== ACOT6 Acyl-CoA thioesterase 6 in Equus caballus ==

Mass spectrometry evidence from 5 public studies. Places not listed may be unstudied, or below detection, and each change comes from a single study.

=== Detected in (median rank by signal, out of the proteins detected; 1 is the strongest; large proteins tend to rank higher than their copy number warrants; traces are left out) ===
- left ventricle	rank 560 of 3600 (2 studies, 360 to 770)
- endometrium	rank 460 of 2000 (1 study)
- right ventricle	rank 710 of 4600 (1 study)
- right atrium	rank 660 of 3900 (2 studies, 400 to 910)
- left atrium	rank 840 of 3100 (3 studies, 390 to 900)
- superficial digital flexor tendon	rank 1200 of 4600 (1 study)
- common digital extensor tendon	rank 1300 of 3800 (1 study)
- deep digital flexor tendon	rank 1600 of 3900 (1 study)